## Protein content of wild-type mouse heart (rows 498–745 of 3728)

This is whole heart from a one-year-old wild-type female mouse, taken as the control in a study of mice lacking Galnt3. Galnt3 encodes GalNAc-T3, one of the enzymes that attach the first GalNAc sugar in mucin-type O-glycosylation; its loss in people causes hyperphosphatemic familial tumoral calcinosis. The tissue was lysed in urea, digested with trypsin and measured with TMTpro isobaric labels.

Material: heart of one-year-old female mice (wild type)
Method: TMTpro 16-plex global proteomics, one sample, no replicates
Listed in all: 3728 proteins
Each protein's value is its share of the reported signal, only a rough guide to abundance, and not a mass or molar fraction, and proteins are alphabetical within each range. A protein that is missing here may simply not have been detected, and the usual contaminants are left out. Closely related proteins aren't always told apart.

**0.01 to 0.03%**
ATP-binding cassette sub-family E member 1 (Abce1)
Acetyl-CoA carboxylase 1 (Acaca)
Acyl-coenzyme A thioesterase 9, mitochondrial (Acot9)
Alpha-centractin (Actr1a)
Actin-related protein 2 (Actr2)
Actin-related protein 3 (Actr3)
Acylphosphatase-2 (Acyp2)
Alpha-adducin (Add1)
Alcohol dehydrogenase class-3 (Adh5)
Adiponectin (Adipoq)
Inactive ADP-ribosyltransferase ARH2 (Adprhl1)
Adenylosuccinate lyase (Adsl)
Afamin (Afm)
Activator of 90 kDa heat shock protein ATPase homolog 1 (Ahsa1)
A-kinase anchor protein 12 (Akap12)
Aldo-keto reductase family 1 member B7 (Akr1b7)
Aflatoxin B1 aldehyde reductase member 2 (Akr7a2)
Delta-aminolevulinic acid dehydratase (Alad)
Aldehyde dehydrogenase X, mitochondrial (Aldh1b1)
Acidic leucine-rich nuclear phosphoprotein 32 family member A (Anp32a)
Annexin A4 (Anxa4)
C->U-editing enzyme APOBEC-2 (Apobec2)
MICOS complex subunit Mic26 (Apoo)
MICOS complex subunit Mic27 (Apool)
ADP-ribosylation factor 5 (Arf5)
Arsenite methyltransferase (As3mt)
Aspartyl/asparaginyl beta-hydroxylase (Asph)
ATPase inhibitor, mitochondrial (Atp5if1)
ATP synthase F(0) complex subunit f, mitochondrial (Atp5mf)
Branched-chain-amino-acid aminotransferase, mitochondrial (Bcat2)
2-oxoisovalerate dehydrogenase subunit alpha, mitochondrial (Bckdha)
Bcl-2-like protein 13 (Bcl2l13)
Biglycan (Bgn)
Bleomycin hydrolase (Blmh)
Serine hydrolase BPHL (Bphl)
Voltage-dependent calcium channel subunit alpha-2/delta-1 (Cacna2d1)
Adenylyl cyclase-associated protein 2 (Cap2)
Calpain-1 catalytic subunit (Capn1)
F-actin-capping protein subunit alpha-2 (Capza2)
F-actin-capping protein subunit beta (Capzb)
Calpastatin (Cast)
Cell division control protein 42 homolog (Cdc42)
Complement factor H (Cfh)
CDGSH iron-sulfur domain-containing protein 3, mitochondrial (Cisd3)
Cytoskeleton-associated protein 5 (Ckap5)
Chloride intracellular channel protein 1 (Clic1)
CAP-Gly domain-containing linker protein 1 (Clip1)
Collagen alpha-6(VI) chain (Col6a6)
Coatomer subunit alpha (Copa)
Coatomer subunit beta' (Copb2)
Coronin-1C (Coro1c)
Exportin-2 (Cse1l)
Catenin alpha-3 (Ctnna3)
Cathepsin B (Ctsb)
Dynactin subunit 2 (Dctn2)
ATP-dependent RNA helicase DDX1 (Ddx1)
Spliceosome RNA helicase Ddx39b (Ddx39b)
Probable ATP-dependent RNA helicase DDX5 (Ddx5)
Dehydrogenase/reductase SDR family member 7C (Dhrs7c)
DnaJ homolog subfamily A member 2 (Dnaja2)
DnaJ homolog subfamily A member 3, mitochondrial (Dnaja3)
Dynamin-2 (Dnm2)
Dipeptidyl peptidase 3 (Dpp3)
Early endosome antigen 1 (Eea1)
Elongation factor 1-delta (Eef1d)
Eukaryotic translation initiation factor 2 subunit 1 (Eif2s1)
Eukaryotic translation initiation factor 4 gamma 1 (Eif4g1)
Band 4.1-like protein 2 (Epb41l2)
Protein 4.2 (Epb42)
S-formylglutathione hydrolase (Esd)
Extended synaptotagmin-1 (Esyt1)
Prothrombin (F2)
Fatty acid-binding protein 5 (Fabp5)
Oxaloacetate tautomerase Fahd2a, mitochondrial (Fahd2a)
Protein FAM162A (Fam162a)
Phenylalanine--tRNA ligase beta subunit (Farsb)
Ferrochelatase, mitochondrial (Fech)
Fermitin family homolog 2 (Fermt2)
Fermitin family homolog 3 (Fermt3)
Peptidyl-prolyl cis-trans isomerase FKBP3 (Fkbp3)
Peptidyl-prolyl cis-trans isomerase FKBP4 (Fkbp4)
FUN14 domain-containing protein 2 (Fundc2)
Glucose-6-phosphate 1-dehydrogenase X (G6pdx)
Glycine--tRNA ligase (Gars1)
Trifunctional purine biosynthetic protein adenosine-3 (Gart)
Glutaryl-CoA dehydrogenase, mitochondrial (Gcdh)
Glutamate--cysteine ligase catalytic subunit (Gclc)
Glutamate--cysteine ligase regulatory subunit (Gclm)
Stalled ribosome sensor GCN1 (Gcn1)
Elongation factor G, mitochondrial (Gfm1)
Lactoylglutathione lyase (Glo1)
Glutaredoxin-3 (Glrx3)
Guanine nucleotide-binding protein G(i) subunit alpha-2 (Gnai2)
Guanine nucleotide-binding protein G(s) subunit alpha isoforms XLas (Gnas)
Glycerol-3-phosphate dehydrogenase 1-like protein (Gpd1l)
Glutathione S-transferase A4 (Gsta4)
Glycogen [starch] synthase, muscle (Gys1)
Vigilin (Hdlbp)
3-hydroxyisobutyrate dehydrogenase, mitochondrial (Hibadh)
High mobility group protein B1 (Hmgb1)
Heterogeneous nuclear ribonucleoprotein A/B (Hnrnpab)
Heterogeneous nuclear ribonucleoproteins C1/C2 (Hnrnpc)
Heterogeneous nuclear ribonucleoprotein F (Hnrnpf)
Heterogeneous nuclear ribonucleoprotein L (Hnrnpl)
Heterogeneous nuclear ribonucleoprotein U-like protein 2 (Hnrnpul2)
Histidine-rich glycoprotein (Hrg)
(3R)-3-hydroxyacyl-CoA dehydrogenase (Hsd17b8)
Heat shock protein 105 kDa (Hsph1)
Hypoxia up-regulated protein 1 (Hyou1)
Ig gamma-1 chain C region, membrane-bound form (Ighg1)
Importin-5 (Ipo5)
Inter-alpha-trypsin inhibitor heavy chain H1 (Itih1)
Inter-alpha-trypsin inhibitor heavy chain H2 (Itih2)
Junctophilin-2 (Jph2)
Kinesin light chain 1 (Klc1)
Importin subunit alpha-4 (Kpna3)
Kinectin (Ktn1)
Laminin subunit alpha-5 (Lama5)
Lipoprotein lipase (Lpl)
Prolow-density lipoprotein receptor-related protein 1 (Lrp1)
Core histone macro-H2A.1 (Macroh2a1)
Matrin-3 (Matr3)
MICOS complex subunit MIC13 (Micos13)
Mannose-6-phosphate isomerase (Mpi)
Large ribosomal subunit protein bL12m (Mrpl12)
ATP synthase F(0) complex subunit 8 (Mtatp8)
NADH-ubiquinone oxidoreductase chain 1 (Mtnd1)
Major vault protein (Mvp)
Asparagine--tRNA ligase, cytoplasmic (Nars1)
ATP-dependent (S)-NAD(P)H-hydrate dehydratase (Naxd)
NAD(P)H-hydrate epimerase (Naxe)
Neutral cholesterol ester hydrolase 1 (Nceh1)
Nck-associated protein 1 (Nckap1)
NADH dehydrogenase [ubiquinone] 1 beta subcomplex subunit 3 (Ndufb3)
NADH dehydrogenase [ubiquinone] 1 beta subcomplex subunit 8, mitochondrial (Ndufb8)
E3 ubiquitin-protein ligase NEDD4 (Nedd4)
Nidogen-2 (Nid2)
Omega-amidase NIT2 (Nit2)
BOS complex subunit NOMO1 (Nomo1)
Nucleophosmin (Npm1)
NAD(P)H dehydrogenase [quinone] 1 (Nqo1)
Cytosolic 5'-nucleotidase 3A (Nt5c3a)
Obg-like ATPase 1 (Ola1)
5-oxoprolinase (Oplah)
Ig gamma-3 chain C region (P03987)
Polyadenylate-binding protein 1 (Pabpc1)
Alpha-parvin (Parva)
Poly(rC)-binding protein 1 (Pcbp1)
Protein-L-isoaspartate(D-aspartate) O-methyltransferase (Pcmt1)
ATP-dependent 6-phosphofructokinase, liver type (Pfkl)
6-phosphogluconolactonase (Pgls)
Phosphoglucomutase-like protein 5 (Pgm5)
14 kDa phosphohistidine phosphatase (Phpt1)
Pyruvate kinase PKLR (Pklr)
Perilipin-1 (Plin1)
Pyridoxal phosphate homeostasis protein (Plpbp)
Plastin-3 (Pls3)
Phosphomannomutase 2 (Pmm2)
Mitochondrial-processing peptidase subunit alpha (Pmpca)
Periostin (Postn)
Inorganic pyrophosphatase (Ppa1)
Peptidyl-prolyl cis-trans isomerase D (Ppid)
Serine/threonine-protein phosphatase PP1-beta catalytic subunit (Ppp1cb)
Protein phosphatase 1 regulatory subunit 7 (Ppp1r7)
Serine/threonine-protein phosphatase 5 (Ppp5c)
Prolyl endopeptidase (Prep)
cAMP-dependent protein kinase catalytic subunit alpha (Prkaca)
cAMP-dependent protein kinase type I-alpha regulatory subunit (Prkar1a)
cAMP-dependent protein kinase type II-alpha regulatory subunit (Prkar2a)
Peroxiredoxin-like 2A (Prxl2a)
Proteasome subunit alpha type-2 (Psma2)
Proteasome subunit alpha type-5 (Psma5)
Proteasome subunit alpha type-6 (Psma6)
Proteasome subunit alpha type-7 (Psma7)
26S proteasome regulatory subunit 4 (Psmc1)
26S proteasome regulatory subunit 6B (Psmc4)
26S proteasome regulatory subunit 8 (Psmc5)
26S proteasome regulatory subunit 10B (Psmc6)
26S proteasome non-ATPase regulatory subunit 13 (Psmd13)
26S proteasome non-ATPase regulatory subunit 3 (Psmd3)
Polypyrimidine tract-binding protein 1 (Ptbp1)
Prostaglandin reductase 2 (Ptgr2)
Dihydropteridine reductase (Qdpr)
Ras-related protein Rab-10 (Rab10)
Ras-related protein Rab-11B (Rab11b)
Ras-related protein Rab-1B (Rab1b)
Ras-related protein Rab-7a (Rab7a)
GTP-binding nuclear protein Ran (Ran)
Ran GTPase-activating protein 1 (Rangap1)
Arginine--tRNA ligase, cytoplasmic (Rars1)
Large ribosomal subunit protein uL18 (Rpl5)
Dolichyl-diphosphooligosaccharide--protein glycosyltransferase subunit 1 (Rpn1)
Dolichyl-diphosphooligosaccharide--protein glycosyltransferase subunit 2 (Rpn2)
Small ribosomal subunit protein uS15 (Rps13)
Small ribosomal subunit protein uS9 (Rps16)
Small ribosomal subunit protein uS13 (Rps18)
Small ribosomal subunit protein eS19 (Rps19)
Small ribosomal subunit protein uS5 (Rps2)
Small ribosomal subunit protein eS1 (Rps3a)
Small ribosomal subunit protein eS6 (Rps6)
Small ribosomal subunit protein eS7 (Rps7)
Small ribosomal subunit protein uS2 (Rpsa)
Reticulon-4 (Rtn4)
Small COPII coat GTPase SAR1B (Sar1b)
Serine--tRNA ligase, cytoplasmic (Sars1)
Epimerase family protein SDR39U1 (Sdr39u1)
Protein transport protein Sec31A (Sec31a)
Septin-9 (Septin9)
SERPINE1 mRNA-binding protein 1 (Serbp1)
Alpha-1-antitrypsin 1-2 (Serpina1b)
Alpha-1-antitrypsin 1-4 (Serpina1d)
Corticosteroid-binding globulin (Serpina6)
Alpha-2-antiplasmin (Serpinf2)
Splicing factor, proline- and glutamine-rich (Sfpq)
Delta-sarcoglycan (Sgcd)
SH3 domain-binding glutamic acid-rich protein (Sh3bgr)
Serine hydroxymethyltransferase, mitochondrial (Shmt2)
Monocarboxylate transporter 1 (Slc16a1)
Long-chain fatty acid transport protein 1 (Slc27a1)
Solute carrier family 2, facilitated glucose transporter member 4 (Slc2a4)
Sodium/calcium exchanger 1 (Slc8a1)
Sarcolemmal membrane-associated protein (Slmap)
Staphylococcal nuclease domain-containing protein 1 (Snd1)
U5 small nuclear ribonucleoprotein 200 kDa helicase (Snrnp200)
Sepiapterin reductase (Spr)
Sulfide:quinone oxidoreductase, mitochondrial (Sqor)
Lupus La protein homolog (Ssb)
Stomatin (Stom)
Heterogeneous nuclear ribonucleoprotein Q (Syncrip)
Telethonin (Tcap)
Tight junction protein 1 (Tjp1)
Tropomodulin-3 (Tmod3)
Mitochondrial import receptor subunit TOM70 (Tomm70)
Tropomyosin alpha-3 chain (Tpm3)
Tripeptidyl-peptidase 2 (Tpp2)
Transthyretin (Ttr)
Thioredoxin reductase 1, cytoplasmic (Txnrd1)
Ubiquitin-conjugating enzyme E2 N (Ube2n)
E3 ubiquitin-protein ligase UBR4 (Ubr4)
Mitochondrial brown fat uncoupling protein 1 (Ucp1)
UDP-glucose:glycoprotein glucosyltransferase 1 (Uggt1)
Cytochrome b-c1 complex subunit 9 (Uqcr10)
Ubiquitin carboxyl-terminal hydrolase 14 (Usp14)
Vesicle-associated membrane protein-associated protein B (Vapb)
Valine--tRNA ligase (Vars1)
Tryptophan--tRNA ligase, cytoplasmic (Wars1)
Xanthine dehydrogenase/oxidase (Xdh)
Tyrosine--tRNA ligase, cytoplasmic (Yars1)